Canis lupus ADAM9 ADAM metallopeptidase domain 9 [A0A8C0N948]

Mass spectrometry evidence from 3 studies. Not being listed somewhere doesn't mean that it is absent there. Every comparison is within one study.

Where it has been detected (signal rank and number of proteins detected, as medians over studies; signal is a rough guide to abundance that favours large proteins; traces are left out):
endothelial colony-forming cells; no. 2300 of 7200 (1 study)

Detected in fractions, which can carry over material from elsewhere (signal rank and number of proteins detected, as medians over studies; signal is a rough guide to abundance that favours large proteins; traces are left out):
MDCK cells, extracellular vesicles; no. 100 of 780 (1 study)

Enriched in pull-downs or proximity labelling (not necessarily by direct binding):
Pals1-APEX2-EGFP (0 min) vs NES-APEX2 control — streptavidin pull-downs of APEX2 proximity-labelled proteins from MDCK-II cells — 2x (n=4)